**Chlorocebus sabaeus CAD (Carbamoyl-phosphate synthetase 2, aspartate transcarbamylase, and dihydroorotase)**

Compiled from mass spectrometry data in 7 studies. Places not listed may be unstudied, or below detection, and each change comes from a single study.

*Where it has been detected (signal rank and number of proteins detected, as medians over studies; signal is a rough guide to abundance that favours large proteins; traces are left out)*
- Vero E6 cells  #320 of 5100 (2 studies, 240 to 390)
- Vero E6 cells (Chlorocebus sabaeus with Severe acute respiratory syndrome coronavirus 2)  #290 of 2900 (6 studies, 220 to 400)
- COS-7 cells  #620 of 7900 (1 study)